BICD2 BICD cargo adaptor 2 in Equus caballus

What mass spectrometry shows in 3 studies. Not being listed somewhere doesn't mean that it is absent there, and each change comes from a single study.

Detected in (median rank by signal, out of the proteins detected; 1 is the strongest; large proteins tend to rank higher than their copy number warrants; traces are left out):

- right atrium [rank 1400 of 3900 (2 studies, 310 to 2600)]
- left atrium [rank 1500 of 3800 (2 studies, 280 to 2700)]
- left ventricle [rank 1500 of 3600 (2 studies, 320 to 2800)]
- right ventricle [rank 2700 of 4600 (1 study)]
- superficial digital flexor tendon [rank 3000 of 4600 (1 study)]